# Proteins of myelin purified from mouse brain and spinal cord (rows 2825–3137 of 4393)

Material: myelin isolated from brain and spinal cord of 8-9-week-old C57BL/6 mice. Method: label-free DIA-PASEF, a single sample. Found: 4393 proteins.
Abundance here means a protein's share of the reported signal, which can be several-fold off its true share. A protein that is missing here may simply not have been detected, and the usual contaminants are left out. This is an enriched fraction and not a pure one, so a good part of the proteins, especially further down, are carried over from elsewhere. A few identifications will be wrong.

| gene | abundance (ppm) | annotated in |
| --- | --- | --- |
| Tdrkh | 39 | cytoplasm and mitochondrion |
| Acox3 | 39 | peroxisome |
| Ankrd13a | 39 | cell membrane and late endosome |
| Vps50 | 39 | recycling endosome and membrane |
| Cnr1 | 39 | cell membrane and mitochondrion |
| Sec24d | 39 |  |
| Kgd4 | 39 | mitochondrion |
| Gns | 39 | lysosome |
| Sec23b | 39 | cytoplasmic vesicle and copii-coated vesicle membrane |
| Coq3 | 39 | mitochondrion |
| Ube2k | 39 | cytoplasm |
| Borcs6 | 39 | lysosome |
| Flii | 39 | nucleus and cytoplasm |
| Clptm1 | 39 | membrane |
| Msra | 39 | mitochondrion and cytoplasm |
| Nrbp1 | 39 | cytoplasm and cell cortex |
| Eif4g2 | 39 |  |
| Pdlim5 | 39 | postsynaptic density and presynapse |
| Vps51 | 39 | Golgi and recycling endosome |
| Ctbp2 | 39 | nucleus and synapse |
| Enpp1 | 38 | cell membrane and basolateral cell membrane |
| Adgrl3 | 38 | cell membrane and postsynaptic cell membrane |
| Aacs | 38 | cytoplasm and cytosol |
| Drg2 | 38 | nucleus and cytoplasm |
| Pald1 | 38 | cytoplasm and cytosol |
| Mboat7 | 38 | endoplasmic reticulum |
| Gpld1 | 38 | secreted |
| Gabarapl1 | 38 | cytoplasmic vesicle and autophagosome |
| Lgals3 | 38 | cytoplasm and nucleus |
| Slirp | 38 | mitochondrion and nucleus |
| Mrps31 | 38 | mitochondrion |
| Puf60 | 38 | nucleus |
| Atp8a2 | 38 | membrane and Golgi |
| Mrpl44 | 38 | mitochondrion |
| Dcaf7 | 38 | cytoplasm and nucleus |
| Dcun1d1 | 38 | nucleus and cytoplasm |
| Rabgap1 | 38 | cytoplasm and cytosol |
| Grm1 | 38 | cell membrane and postsynaptic cell membrane |
| Sybu | 38 | Golgi |
| Inpp4a | 38 | early endosome membrane and recycling endosome membrane |
| Akr1e2 | 38 | cytoplasm |
| Hnrnpd | 38 | nucleus and cytoplasm |
| Dagla | 38 | cell membrane and cell projection |
| Mpst | 38 | cytoplasm and mitochondrion |
| Map3k11 | 38 | cytoplasm and cytoskeleton |
| Krt18 | 38 | nucleus and cytoplasm |
| Snrnp70 | 38 | nucleus and nucleoplasm |
| P2rx7 | 38 | cell membrane |
| Prune1 | 38 | cytoplasm and nucleus |
| Mtus2 | 37 | cytoplasm and cytoskeleton |
| Cnn1 | 37 |  |
| Bax | 37 | mitochondrion and cytoplasm |
| Serpina3k | 37 | secreted |
| Ppm1b | 37 | cytoplasm and cytosol |
| Tbc1d10a | 37 | cell projection and microvillus |
| Dcn | 37 | secreted and extracellular space |
| Rpl13a | 37 | cytoplasm |
| Ankle2 | 37 | endoplasmic reticulum |
| Gfpt1 | 37 |  |
| Mpp7 | 37 | membrane and lateral cell membrane |
| Metap2 | 37 | cytoplasm |
| Arfgef3 | 37 | cytoplasmic vesicle and secretory vesicle |
| Kcnab3 | 37 | cytoplasm |
| Itpk1 | 37 |  |
| Irgm1 | 37 | Golgi and cell membrane |
| Mmab | 37 | mitochondrion |
| Ubash3b | 37 | cytoplasm and nucleus |
| Gnl1 | 37 |  |
| Tbca | 37 | cytoplasm and cytoskeleton |
| Stat3 | 37 | cytoplasm and nucleus |
| Plekha1 | 37 | cytoplasm and cell membrane |
| Igsf21 | 37 | postsynaptic cell membrane |
| Fdx2 | 37 | mitochondrion |
| Abcf1 | 37 | cytoplasm and nucleus |
| Zmpste24 | 37 | endoplasmic reticulum and nucleus |
| Ap3m2 | 37 | Golgi and cytoplasmic vesicle membrane |
| Mvk | 37 | cytoplasm and peroxisome |
| Stxbp2 | 37 |  |
| Rraga | 37 | cytoplasm and nucleus |
| Pex14 | 37 | peroxisome |
| Tfrc | 37 | cell membrane and melanosome |
| Ctss | 37 | lysosome and secreted |
| Ppp2r5b | 37 | cytoplasm |
| Nlgn3 | 37 | cell membrane and synapse |
| Rbbp7 | 37 | nucleus |
| Hsd17b8 | 37 | mitochondrion |
| Mrpl16 | 37 | mitochondrion |
| Cdc123 | 37 | cytoplasm |
| Il6st | 37 | cell membrane |
| Mars2 | 37 | mitochondrion |
| Sptlc1 | 37 | endoplasmic reticulum |
| Abcg2 | 37 | cell membrane and apical cell membrane |
| Ndufa7 | 36 | mitochondrion |
| AW551984 | 36 |  |
| Man2c1 | 36 | cytoplasm |
| Plcd3 | 36 | membrane and cytoplasm |
| Eif2s3x | 36 | cytoplasm and cytosol |
| Tmc6 | 36 | endoplasmic reticulum |
| Atg5 | 36 | cytoplasm and preautophagosomal structure membrane |
| Mmut | 36 | mitochondrion and cytoplasm |
| Lss | 36 | endoplasmic reticulum |
| Matr3 | 36 | nucleus |
| Hspbp1 | 36 |  |
| Drg1 | 36 | nucleus and cytoplasm |
| Srp54 | 36 | nucleus and cytoplasm |
| Gatd1 | 36 | secreted and early endosome |
| Gbe1 | 36 |  |
| Ttbk2 | 36 | cell projection and cilium |
| Trappc9 | 36 | Golgi and endoplasmic reticulum |
| Tamm41 | 36 | mitochondrion |
| Abhd17a | 36 | cell membrane and endosome membrane |
| Pld3 | 36 | endoplasmic reticulum and lysosome |
| Map3k13 | 36 | cytoplasm and membrane |
| Ufc1 | 36 |  |
| Cope | 36 | cytoplasm and Golgi |
| Slc33a1 | 36 | endoplasmic reticulum |
| Qars1 | 36 | cytoplasm and cytosol |
| Gfus | 36 |  |
| Pitrm1 | 36 | mitochondrion |
| Rragc | 36 | cytoplasm and nucleus |
| Phlpp1 | 36 | cytoplasm and membrane |
| Snx17 | 36 | cytoplasm and early endosome |
| Phactr4 | 36 | cytoplasm and cell projection |
| Sec14l2 | 36 | cytoplasm and nucleus |
| Cth | 36 | cytoplasm |
| Rer1 | 36 | Golgi |
| Plxnb2 | 36 | cell membrane |
| Plekhg3 | 36 | cytoplasm and cytoskeleton |
| Plch2 | 36 | cytoplasm and cell membrane |
| Rbbp9 | 36 |  |
| Dpp9 | 36 | cytoplasm and cytosol |
| Mogs | 36 | endoplasmic reticulum |
| Camkv | 36 | cell membrane and cytoplasmic vesicle membrane |
| Alyref | 36 | nucleus and cytoplasm |
| QNG1 | 36 |  |
| Cirbp | 36 | nucleus and nucleoplasm |
| Borcs5 | 36 | lysosome |
| Gstt3 | 36 | cytoplasm |
| Rps6ka2 | 36 | nucleus and cytoplasm |
| Gpc1 | 36 | cell membrane and endosome |
| Washc2 | 36 | early endosome membrane and cell membrane |
| Snx18 | 36 | endomembrane system and endosome membrane |
| Abcc1 | 36 | cell membrane and basolateral cell membrane |
| Acvr1 | 36 | membrane |
| Impact | 36 | cytoplasm |
| Rap1gap2 | 36 | cytoplasm |
| Kif3c | 36 | cytoplasm and cytoskeleton |
| Sv2b | 36 | cytoplasmic vesicle and secretory vesicle |
| Ldlr | 35 | cell membrane and membrane |
| Naa35 | 35 | cytoplasm |
| Wdr11 | 35 | cytoplasm and cytoskeleton |
| RtcA | 35 | nucleus and nucleoplasm |
| Kifbp | 35 | cytoplasm and cytoskeleton |
| Cmas | 35 | nucleus |
| Col5a1 | 35 | secreted and extracellular space |
| Dlgap4 | 35 | membrane |
| Wdr45 | 35 | preautophagosomal structure and cytoplasm |
| Cbx3 | 35 | nucleus |
| Fam171a1 | 35 |  |
| Fbxl18 | 35 |  |
| Abcf2 | 35 |  |
| Plcg1 | 35 | cell projection and lamellipodium |
| Nacad | 35 | cytoplasm and nucleus |
| Copb1 | 35 | cytoplasm and Golgi |
| Jakmip3 | 35 | Golgi |
| Hexa | 35 | lysosome |
| Anxa3 | 35 |  |
| Oxnad1 | 35 |  |
| Pde12 | 35 | mitochondrion |
| Sirt5 | 35 | mitochondrion and cytoplasm |
| Mrps23 | 35 | mitochondrion |
| Neo1 | 35 | cell membrane |
| Spock2 | 35 | secreted and extracellular space |
| Lyrm4 | 35 | mitochondrion and nucleus |
| Mib2 | 35 | cytoplasm and endosome |
| Twf2 | 35 | cytoplasm and cytoskeleton |
| Emc4 | 35 | endoplasmic reticulum |
| Nat8l | 35 | cytoplasm and microsome membrane |
| Mrps28 | 35 | mitochondrion |
| S100a9 | 35 | secreted and cytoplasm |
| Serhl | 35 | cytoplasm and perinuclear region |
| Itga3 | 35 | cell membrane and cell projection |
| Snf8 | 35 | cytoplasm and endosome membrane |
| Ilf3 | 35 | nucleus and nucleolus |
| Entpd5 | 35 | endoplasmic reticulum and secreted |
| Pip5k1a | 35 | cell membrane and cytoplasm |
| Ppm1l | 35 | membrane |
| Dhx30 | 35 | cytoplasm and mitochondrion |
| Bub3 | 35 | nucleus and chromosome |
| Fxyd2 | 34 | membrane |
| Ppih | 34 | nucleus and cytoplasm |
| Macroh2a2 | 34 | nucleus and chromosome |
| Ppp1r9a | 34 |  |
| Homer1 | 34 | cytoplasm and postsynaptic density |
| Naglu | 34 |  |
| Selenoo | 34 | mitochondrion |
| Slc39a10 | 34 | cell membrane and apical cell membrane |
| Gatm | 34 | mitochondrion |
| Bckdhb | 34 | mitochondrion |
| Rabl6 | 34 | nucleus and cytoplasm |
| Unc5b | 34 | cell membrane and membrane raft |
| Glrx5 | 34 | mitochondrion |
| Rnf123 | 34 | cytoplasm |
| Nbas | 34 |  |
| Cda | 34 |  |
| Gamt | 34 | cell projection and microvillus |
| Api5 | 34 | nucleus and cytoplasm |
| Ube3c | 34 |  |
| Kbtbd11 | 34 |  |
| Zzef1 | 34 |  |
| Chn2 | 34 | membrane |
| Emd | 34 | nucleus |
| Tsc22d2 | 34 |  |
| Mfn1 | 34 | mitochondrion |
| Ak2 | 34 | mitochondrion |
| Tkfc | 34 |  |
| Btf3l4 | 34 |  |
| Dock11 | 34 |  |
| Kars1 | 34 | cytoplasm and cytosol |
| Ankrd29 | 34 |  |
| Snx33 | 34 | cytoplasm and cytosol |
| Numb | 34 | cell membrane and endosome membrane |
| Edf1 | 34 | cytoplasm and nucleus |
| Ctnnd2 | 34 | nucleus and cell junction |
| Uap1l1 | 34 |  |
| Selenof | 34 | endoplasmic reticulum |
| Gda | 34 |  |
| Trappc1 | 34 | Golgi and endoplasmic reticulum |
| Sv2c | 34 | cytoplasmic vesicle and secretory vesicle |
| Atp13a1 | 34 | endoplasmic reticulum |
| Syt6 | 34 | cytoplasmic vesicle and secretory vesicle |
| Mdp1 | 34 |  |
| Czib | 34 |  |
| Eps8 | 34 | cytoplasm and cell cortex |
| Ctdspl | 34 | nucleus |
| Camkk2 | 33 | nucleus and cytoplasm |
| Cep76 | 33 | cytoplasm and cytoskeleton |
| Cplx1 | 33 | cytoplasm and cytosol |
| Mob2 | 33 | nucleus and cytoplasm |
| Ndufaf1 | 33 | mitochondrion |
| Jpt2 | 33 | cytoplasm and nucleus |
| Cps1 | 33 | mitochondrion and nucleus |
| Arr3 | 33 | photoreceptor inner segment and cell projection |
| Fgf1 | 33 | secreted and cytoplasm |
| Yes1 | 33 | cell membrane and cytoplasm |
| Utrn | 33 |  |
| Cmtr1 | 33 | nucleus |
| Hnrnpf | 33 | nucleus and nucleoplasm |
| Micu1 | 33 | mitochondrion |
| Gabbr2 | 33 | cell membrane and postsynaptic cell membrane |
| Btbd17 | 33 | secreted |
| Lias | 33 | mitochondrion |
| Gosr2 | 33 | Golgi and endoplasmic reticulum |
| Ppp6r2 | 33 | cytoplasm |
| Icmt | 33 | endoplasmic reticulum |
| Txndc17 | 33 | cytoplasm |
| Sec23ip | 33 | cytoplasmic vesicle and copii-coated vesicle membrane |
| Taok2 | 33 | cytoplasmic vesicle membrane and cytoplasm |
| Usp39 | 33 | nucleus |
| Ufl1 | 33 | endoplasmic reticulum and cytoplasm |
| Mark4 | 33 | cytoplasm and cytoskeleton |
| Gmpr2 | 33 |  |
| Ddc | 33 |  |
| Ptcd3 | 33 | mitochondrion |
| Ache | 33 | synapse and secreted |
| Sf3b3 | 33 | nucleus |
| Lpcat4 | 33 | endoplasmic reticulum |
| Clns1a | 33 | cytoplasm and cytosol |
| Pde1c | 33 | lysosome |
| Mindy2 | 33 |  |
| Caprin1 | 33 | cytoplasm and cytoplasmic ribonucleoprotein granule |
| Szt2 | 33 | lysosome and peroxisome |
| Pdk1 | 33 | mitochondrion |
| Slc6a17 | 33 | cytoplasmic vesicle and secretory vesicle |
| Mlf2 | 33 | cytoplasm and nucleus |
| Cracd | 33 | cytoplasm and cytosol |
| Vps41 | 33 | endosome membrane and late endosome membrane |
| Agpat1 | 33 | endoplasmic reticulum |
| Pfdn1 | 33 |  |
| Slc4a8 | 33 | cell membrane and apical cell membrane |
| Wfs1 | 33 | endoplasmic reticulum and cytoplasmic vesicle |
| Dennd5a | 33 | Golgi |
| Cdk5rap3 | 33 | endoplasmic reticulum and cytoplasm |
| Plpp6 | 33 | endoplasmic reticulum and nucleus |
| Shroom2 | 33 | apical cell membrane and cell junction |
| Lamb1 | 33 | secreted and extracellular space |
| Uchl5 | 33 | cytoplasm and nucleus |
| Anxa4 | 33 | zymogen granule membrane |
| Mrps21 | 33 | mitochondrion |
| Itgb5 | 33 | cell membrane |
| Copb2 | 33 | cytoplasm and cytosol |
| FAM120A | 33 | cytoplasm and cell membrane |
| Timm17b | 33 | mitochondrion |
| Supt16h | 33 | nucleus and chromosome |
| Elp3 | 32 | cytoplasm and nucleus |
| Mcts2/Mcts1 | 32 | cytoplasm |
| Cacng2 | 32 | membrane and synapse |
| Cds1 | 32 | endoplasmic reticulum |
| Usp30 | 32 | mitochondrion |
| Rab33b | 32 | Golgi and preautophagosomal structure membrane |
| Txndc5 | 32 | endoplasmic reticulum |
| Rilpl1 | 32 | cytoplasm and cytosol |
| Igsf9b | 32 | cell membrane and postsynaptic cell membrane |
| Lpcat3 | 32 | endoplasmic reticulum |
| Oxa1l | 32 | mitochondrion |
| Tmeff2 | 32 | membrane |
| Klhl9 | 32 |  |
| Uqcc2 | 32 | mitochondrion |
| Ksr1 | 32 | cytoplasm and membrane |
| Tiprl | 32 | cytoplasm |
| Chm | 32 | cytoplasm and cytosol |
| Agap3 | 32 | cytoplasm |
| Cad | 32 | cytoplasm and nucleus |